== Mus musculus Pik3c3 (Phosphatidylinositol 3-kinase catalytic subunit type 3) ==

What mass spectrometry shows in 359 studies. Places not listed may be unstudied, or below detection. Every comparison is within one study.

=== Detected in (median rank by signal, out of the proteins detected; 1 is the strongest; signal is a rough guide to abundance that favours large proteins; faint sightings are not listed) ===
• late 2-cell embryo: rank 1200 of 5200 (2 studies, 1100 to 1300)
• glomeruli: rank 1600 of 9700 (1 study)
• MII oocytes: rank 1200 of 5200 (3 studies, 1100 to 1300)
• late 1-cell embryo: rank 1300 of 5200 (2 studies, 1100 to 1500)
• spermatogonia: rank 1500 of 5900 (2 studies, 1400 to 1600)
• 8-cell embryo: rank 1200 of 3900 (2 studies, 1200 to 1300)
• thalamus: rank 1800 of 8800 (1 study)
• lung adenocarcinoma cells: rank 1500 of 5500 (1 study)
• B16-F10 cells: rank 1800 of 7400 (1 study)
• lung fibroblasts: rank 1800 of 7100 (1 study)
• spermatocytes: rank 1800 of 7000 (1 study)
• bone marrow-derived macrophages (Mus musculus with Mycobacterium avium): rank 980 of 2100 (1 study)
• 4-cell embryo: rank 1300 of 3600 (2 studies)
• B cells: rank 1700 of 6000 (3 studies, 600 to 1700)
• Th2 cells: rank 1900 of 7200 (2 studies, 1200 to 2600)
• bone marrow-derived macrophages: rank 1800 of 6200 (7 studies, 870 to 3100)
• forebrain: rank 2000 of 7600 (1 study)
• 1-cell embryo: rank 1200 of 2500 (1 study)
• spleen B cells: rank 1800 of 5900 (2 studies, 1700 to 1900)
• full-grown oocytes: rank 1500 of 3800 (2 studies, 1400 to 1500)
• activated B cells: rank 2200 of 7800 (2 studies, 2100 to 2200)
• aorta: rank 1700 of 4800 (1 study)
• Hepa 1-6 cells: rank 2200 of 7800 (1 study)
• oocytes: rank 1500 of 3600 (4 studies, 340 to 2400)
• prefrontal cortex: rank 1900 of 5600 (4 studies, 1300 to 2400)
• liver endothelial cells: rank 1700 of 4100 (1 study)
• podocytes: rank 2200 of 7400 (1 study)
• spleen: rank 2200 of 7000 (10 studies, middle half 1600 to 3800)
• 2-cell embryo: rank 1200 of 2200 (1 study)
• liver sinusoidal endothelial cells: rank 2100 of 6500 (1 study)
• immortalized bone marrow-derived macrophages: rank 2000 of 5400 (2 studies, 910 to 3000)
• blood myeloid cells: rank 2100 of 6000 (1 study)
• neural retina: rank 2100 of 6200 (2 studies, 1200 to 3100)
• embryo: rank 2100 of 5400 (2 studies, 980 to 3200)
• hypothalamus: rank 2400 of 7100 (3 studies, 2200 to 3800)
• B16 cells: rank 2100 of 5600 (1 study)
• mammary xenograft tumor (Homo sapiens with Mus musculus): rank 2600 of 8100 (1 study)
• bone marrow inflammatory monocytes: rank 2400 of 6700 (1 study)
• marginal zone B cells: rank 2100 of 4900 (1 study)
• gonadal adipose tissue: rank 2400 of 6400 (1 study)
• splenic marginal zone B cells: rank 2100 of 4900 (1 study)
• IMG microglial cells: rank 2600 of 7700 (2 studies, 2300 to 2900)
• primary myoblasts: rank 2300 of 6000 (1 study)
• round spermatids: rank 2500 of 7000 (1 study)
• activated CD4+ T cells: rank 2000 of 4600 (2 studies, 1900 to 2100)
• subcutaneous adipose tissue: rank 2800 of 8700 (1 study)
• striatum: rank 2300 of 5700 (7 studies, 1900 to 3700)
• lung: rank 2500 of 6600 (11 studies, middle half 2000 to 3200)
• visceral adipose tissue: rank 2900 of 8700 (1 study)
• mini-oocytes: rank 2400 of 6000 (1 study)
• neural stem cells: rank 2400 of 6000 (2 studies, 1100 to 3700)
• reticulocytes: rank 1500 of 2500 (1 study)
• brain: rank 2400 of 6000 (28 studies, middle half 2000 to 2700)
• spinal cord macrophages: rank 2900 of 8400 (1 study)
• lymph node T cells: rank 2600 of 7000 (1 study)
• preosteoclasts: rank 2400 of 5600 (1 study)
• midbrain: rank 2300 of 5100 (1 study)
• cortex: rank 2400 of 5400 (2 studies, 2300 to 2500)
• corpus callosum: rank 2300 of 5100 (2 studies, 2000 to 2700)
• dentate gyrus: rank 2000 of 3800 (2 studies, 1200 to 2900)
• C2C12 cells: rank 2800 of 7200 (1 study)
• bone marrow neutrophils: rank 2100 of 3800 (2 studies, 1600 to 2500)
• bone marrow-derived dendritic cells: rank 1700 of 2600 (1 study)
• Th17 cells: rank 2600 of 6000 (1 study)
• kidney glomerulus: rank 3100 of 8800 (1 study)
• subcutaneous white adipose tissue: rank 2800 of 7100 (2 studies, 2000 to 3600)
• bone marrow: rank 2900 of 7600 (2 studies, 1600 to 4200)
• brown adipose tissue: rank 2600 of 6000 (5 studies, 2100 to 3900)
• cortical neurons: rank 2800 of 6900 (3 studies, 2200 to 3100)
• cortical astrocytes: rank 2700 of 6500 (1 study)
• N9 microglia: rank 2700 of 6300 (1 study)
• splenic red pulp macrophages: rank 2800 of 6400 (1 study)
• hippocampus: rank 2500 of 5100 (26 studies, middle half 2200 to 2800)
• embryo head: rank 3000 of 7400 (1 study)
• cerebral cortex: rank 2800 of 6600 (9 studies, middle half 2200 to 2900)
• brainstem: rank 2500 of 5000 (2 studies, 1800 to 3100)
• pancreas: rank 3000 of 7400 (2 studies, 1700 to 4300)
• CD8+ T cells: rank 2900 of 6800 (10 studies, middle half 2500 to 3100)
• embryonic stem cells: rank 2600 of 5300 (19 studies, middle half 2400 to 3200)
• fibroblasts: rank 3200 of 7900 (1 study)
• peritoneal mast cells: rank 2400 of 4700 (1 study)
• γδT17 cells: rank 2800 of 6100 (1 study)
• neuroblastoma tumor: rank 3200 of 8200 (2 studies, 3200 to 3300)
• embryonic fibroblasts: rank 2900 of 6600 (14 studies, middle half 2300 to 3500)
• small intestine: rank 3000 of 6900 (1 study)
• colon: rank 3400 of 8800 (3 studies, 3300 to 6900)
• spinal cord: rank 2200 of 3500 (3 studies, 2000 to 3500)
• somites: rank 3200 of 7500 (1 study)
• nucleus accumbens: rank 2700 of 5400 (1 study)
• large intestine: rank 3200 of 7300 (1 study)
• blood basophils: rank 2300 of 3700 (1 study)
• blood progenitor cells: rank 3400 of 8300 (1 study)
• colon epithelial cells: rank 3200 of 7300 (2 studies, 2600 to 3800)
• kidney tubules: rank 3000 of 6600 (1 study)
• T cells: rank 3100 of 6800 (2 studies, 2000 to 4100)
• cerebellum: rank 3100 of 6600 (5 studies, 2400 to 3800)
• BMA3.1A7 cells: rank 2800 of 5500 (1 study)
• pancreatic islets: rank 3200 of 7200 (4 studies, 2700 to 3400)
• ML-1 cells: rank 3200 of 7000 (1 study)
• Hoxb8-derived macrophages: rank 2500 of 4300 (1 study)
• NIH-3T3 cells: rank 3200 of 6800 (3 studies, 3000 to 4800)
• hippocampal neurons: rank 3400 of 7300 (2 studies, 3100 to 3600)
• hepatocytes: rank 3400 of 7700 (2 studies, 2600 to 4300)
• glomerular endothelial cells: rank 2500 of 4000 (1 study)
• brain endothelial cells: rank 3200 of 6400 (2 studies, 3100 to 3200)
• peritoneal macrophages: rank 3300 of 6800 (1 study)
• nucleus pulposus: rank 2600 of 4300 (1 study)
• macrophages: rank 2900 of 5500 (2 studies, 2900 to 3000)
• LLC cells: rank 2900 of 5500 (1 study)
• cytotoxic T cells: rank 3200 of 6700 (4 studies, 3000 to 3600)
• anterior presomitic mesoderm: rank 3500 of 7500 (1 study)
• posterior presomitic mesoderm: rank 3400 of 7400 (1 study)
• NSC-34 cells: rank 3200 of 6300 (1 study)
• peritoneal exudate cells: rank 2800 of 4700 (1 study)
• lung neutrophils: rank 2500 of 3800 (1 study)
• RAW264.7 cells: rank 2900 of 5300 (3 studies, 1600 to 3100)
• microglia: rank 3300 of 6700 (6 studies, 3000 to 4300)
• primary neurons: rank 3900 of 9200 (1 study)
• bone marrow pro/pre-B cells: rank 2600 of 4200 (1 study)
• heart left ventricle: rank 2900 of 5100 (2 studies, 2800 to 3100)
• MH22a cells: rank 3300 of 6300 (1 study)
• cultured microglia: rank 3500 of 7000 (1 study)
• liver: rank 3200 of 5900 (42 studies, middle half 2500 to 3700)
• cortical neurons (Mus musculus with West Nile virus): rank 2900 of 4800 (1 study)
• pluripotent stem cells: rank 3500 of 7000 (1 study)
• bEnd.3 cells: rank 3000 of 5300 (2 studies, 2600 to 3500)
• activated splenocytes: rank 2900 of 5000 (1 study)
• muscle stem cells: rank 3400 of 6900 (1 study)
• bone marrow monocytes: rank 2700 of 4100 (1 study)
• skin fibroblasts: rank 3100 of 5400 (1 study)
• skeletal muscle: rank 2600 of 3700 (1 study)
• CD4+ T cells: rank 3600 of 7100 (7 studies, 1900 to 4200)
• testis: rank 3600 of 7200 (5 studies, 2800 to 3900)
• thoracic aorta: rank 3800 of 7900 (1 study)
• gonadal white adipocytes: rank 3700 of 7600 (1 study)
• J774A.1 cells: rank 3300 of 5900 (1 study)
• sciatic nerve: rank 3500 of 6700 (4 studies, 2100 to 3900)
• dorsal root ganglion: rank 3800 of 7900 (3 studies, 2000 to 4000)
• paw skin: rank 3600 of 6900 (2 studies, 3400 to 3900)
• cardiac outflow tract: rank 3400 of 6200 (1 study)
• epididymal white adipose tissue: rank 3400 of 6200 (3 studies, 1400 to 3500)
• kidney: rank 3400 of 6000 (11 studies, middle half 3100 to 3900)
• thymus: rank 4000 of 7900 (2 studies, 3500 to 4400)
• BV-2 cells: rank 3800 of 7100 (2 studies, 3300 to 4300)
• tenocytes: rank 3500 of 6200 (1 study)
• retinal progenitor cells: rank 3100 of 4700 (1 study)
• retina: rank 3800 of 7300 (3 studies, 2200 to 4300)
• calvarial osteoblasts: rank 3100 of 4800 (1 study)
• iKras PDAC cells: rank 3200 of 5100 (1 study)
• preCFU-E bone marrow progenitors: rank 3000 of 4400 (1 study)
• hematopoietic progenitor cells: rank 3700 of 6600 (1 study)
• AML cells: rank 3400 of 5600 (1 study)
• E0771 cells: rank 3600 of 6000 (1 study)
• gastruloids: rank 3300 of 5000 (1 study)
• hepatoma cells: rank 4400 of 8600 (1 study)
• MEF cells: rank 3400 of 5100 (1 study)
• natural killer cells: rank 3200 of 4600 (1 study)
• mast cells: rank 3900 of 6600 (1 study)
• stomach: rank 4200 of 7700 (3 studies, 2200 to 5200)
• Ba/F3 cells: rank 3700 of 5700 (1 study)
• Neuro-2a cells: rank 4200 of 7200 (2 studies, 4100 to 4300)
• MIN6 cells: rank 4500 of 8300 (1 study)
• adipose tissue: rank 4000 of 6500 (1 study)
• cancer-associated fibroblasts: rank 3700 of 5500 (1 study)
• astrocytes: rank 4000 of 6400 (2 studies, 3600 to 4300)
• ovary: rank 4200 of 6900 (2 studies, 4100 to 4200)
• head: rank 3800 of 5800 (1 study)
• diaphragm: rank 4100 of 6100 (1 study)
• MutuDC cells: rank 4300 of 6400 (1 study)
• intestinal epithelial cells: rank 4700 of 7300 (1 study)
• heart: rank 4500 of 6500 (3 studies, 3300 to 4800)
• intestine: rank 5100 of 8000 (1 study)

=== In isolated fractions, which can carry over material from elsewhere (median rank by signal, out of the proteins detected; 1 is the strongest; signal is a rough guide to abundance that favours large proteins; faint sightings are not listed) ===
• MC3T3-E1 cells, matrix vesicles: rank 200 of 1600 (1 study)
• cerebral cortex, synaptoneurosomes: rank 1400 of 8600 (1 study)
• brain endothelial cells, extracellular vesicles: rank 1100 of 4900 (1 study)
• bone marrow neutrophils, neutrophil extracellular traps: rank 1100 of 4600 (1 study)
• bone marrow neutrophils, neutrophil extracellular traps (Mus musculus with SFTS virus): rank 1100 of 4200 (1 study)
• bone marrow, cytoplasm: rank 2000 of 7300 (1 study)
• brain microvessels, microvascular fragments: rank 2700 of 9100 (1 study)

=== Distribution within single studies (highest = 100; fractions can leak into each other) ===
• brain 100, liver 64, kidney 54
• brain 100, liver 59, kidney 55
• brain 100, spleen 89, bone marrow 77, lung 72, down to heart 14
• fractions of neural stem cells: cytosol 100, whole 86, nucleus 21

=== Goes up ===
• Compound 27 Elovl1 inhibitor (7 days) vs vehicle [membrane fraction of bone marrow cells from INR leukemic mice co-cultured with bone marrow endothelial cells]: 1.8× (n=3)
• Lonp1 siRNA knockdown (48 h) vs non-targeting siRNA [immortalized mouse embryonic fibroblasts]: quantified only in LONP1 KD (n=3)
• differentiated enterocyte-like state (Wnt inhibition with IWP-2) vs crypt-like state (Wnt stimulation with CHIR99021) [mini-gut organoids grown from mouse Lgr5+ intestinal stem cells in Matrigel]: 5.8× (n=3)
• differentiated (Wnt inhibition, IWP-2) vs crypt-like (Wnt stimulation, CHIR99021) [mini-gut organoids grown in Matrigel from mouse Lgr5+ intestinal stem cells]: 6.7× (n=3)
• postnatal day 15 vs day 10 [oocytes isolated from mouse ovaries]: 1.8× (n=6)
• IFN-γ activation vs resting [phagosomes isolated from RAW264.7 mouse macrophages]: 6.1× (n=3)

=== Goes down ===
• anti-IgM (40 h) vs naive [B cells purified from lymph nodes of adult C57BL/6 mice]: 1.6× (n=3)
• anti-IgM + anti-CD40 (40 h) vs naive [B cells purified from lymph nodes of adult C57BL/6 mice]: 1.8× (n=3)
• anti-IgM + anti-CD40 + IL-4 (40 h) vs naive [B cells purified from lymph nodes of adult C57BL/6 mice]: 1.7× (n=3)
• anti-IgM + IL-4 (40 h) vs naive [B cells purified from lymph nodes of adult C57BL/6 mice]: 1.5× (n=3)
• blastocyst vs full-grown oocyte [blastocysts from C57BL/6J female x PWK/PhJ male mice, cultured in vitro from 8-cell embryos vs full-grown oocytes of C57BL/6J female mice]: 11× (n=2)
• CYLD-deficient vs wild-type, day 4 of reprogramming [mouse embryonic fibroblasts and early iPSC colonies during reprogramming with Yamanaka factors]: 1.5× (n=3)
• 120 h vs 0 h [mouse embryonic stem cell-derived gastruloids]: 1.5× (n=3)
• extracellular Kdo2-lipid A (1 ng/mL, 24 h) vs untreated [immortalized bone-marrow-derived macrophages from mice]: 2.6× (n=3)
• Pam3CSK4 priming then transfected Kdo2-lipid A vs untreated [immortalized bone-marrow-derived macrophages from mice]: 1.6× (n=3)
• day 21 vs day 7 of osteogenic differentiation [matrix vesicles isolated from extracellular matrix of MC3T3-E1 mouse osteoblast cultures]: 1.6× (n=3)
• 4F mini-oocytes (day 21) vs in vivo fully grown oocytes [oocyte-like cells (mini-oocytes) induced in culture from mouse embryonic stem cells vs fully grown oocytes collected from ovaries of mice]: 1.9× (n=3)
• 8F mini-oocytes (day 21) vs in vivo fully grown oocytes [oocyte-like cells (mini-oocytes) induced in culture from mouse embryonic stem cells vs fully grown oocytes collected from ovaries of mice]: 2× (n=3)

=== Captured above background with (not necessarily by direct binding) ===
• TMEM192-3xHA anti-HA LysoIP vs untagged background, cells without human APOE [anti-HA lysosome immunoprecipitates from mouse Neuro-2a neuroblastoma cells]: 7.3× (n=3)
• TMEM192-3xHA anti-HA LysoIP vs untagged background, cells expressing human APOE3 [anti-HA lysosome immunoprecipitates from mouse Neuro-2a neuroblastoma cells]: 21× (n=3)

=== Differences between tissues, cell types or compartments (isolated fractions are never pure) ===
• isolated brain endothelial cells vs full brain tissue [Mus musculus]: 1.5× lower (n=4)
• kidney vs brain [Mus musculus]: 1.9× lower (n=2)
• kidney vs brain [Mus musculus]: 1.8× lower (n=2)
• kidney vs liver, ZT7 [Mus musculus nuclear extract]: 2.6× lower (n=3)
• liver vs brain [Mus musculus]: 1.6× lower (n=2)
• liver vs brain [Mus musculus]: 1.7× lower (n=2)
• nucleus vs whole cell input [mouse neural stem cells]: 3.8× lower (n=4)
• nucleus vs cytosol [mouse neural stem cells]: 4.8× lower (n=4)